Transmembrane protein 33 (TMEM33) in Macaca fascicularis [G7P5H2]

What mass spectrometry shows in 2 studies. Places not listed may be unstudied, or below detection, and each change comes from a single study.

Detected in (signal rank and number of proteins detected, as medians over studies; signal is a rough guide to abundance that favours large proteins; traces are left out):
spinal cord  #2300 of 5200 (1 study)
cerebral cortex  #2900 of 5300 (1 study)

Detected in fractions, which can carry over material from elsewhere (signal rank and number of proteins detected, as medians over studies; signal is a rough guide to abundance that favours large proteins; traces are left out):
cerebral cortex, synaptosomes  #1500 of 7900 (1 study)